Title: Mesocricetus auratus Lama2 Laminin subunit alpha-2 isoform X2

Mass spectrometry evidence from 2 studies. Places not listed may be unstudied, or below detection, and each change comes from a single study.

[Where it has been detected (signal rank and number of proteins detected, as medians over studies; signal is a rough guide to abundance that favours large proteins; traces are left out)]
  inferior colliculus [rank 1400 of 5000 (1 study)]
  BHK-21 cells [rank 1700 of 7000 (1 study)]

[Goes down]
  4 °C cold exposure vs 37 °C [hamster BHK-21 fibroblast cells]: 1.4-fold (n=4)